# Streptomyces coelicolor SCO1565, glycerophosphodiester phosphodiesterase

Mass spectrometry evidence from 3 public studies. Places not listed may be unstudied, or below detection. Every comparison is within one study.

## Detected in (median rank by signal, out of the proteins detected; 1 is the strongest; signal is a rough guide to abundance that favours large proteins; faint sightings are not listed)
  cultured cells — rank 680 of 1800 (2 studies, 510 to 850)

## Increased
  strain 2H1A vs wild type [Streptomyces coelicolor colonies grown on SFM agar]: 2.1-fold (n=3)
  strain 8H1B vs wild type [Streptomyces coelicolor colonies grown on SFM agar]: 3-fold (n=3)
  strain 9H1B vs wild type [Streptomyces coelicolor colonies grown on SFM agar]: 2.8-fold (n=3)

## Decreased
  strain 2H1I vs wild type [Streptomyces coelicolor colonies grown on SFM agar]: 2-fold (n=3)
  strain 9H1A vs wild type [Streptomyces coelicolor colonies grown on SFM agar]: 1.5-fold (n=3)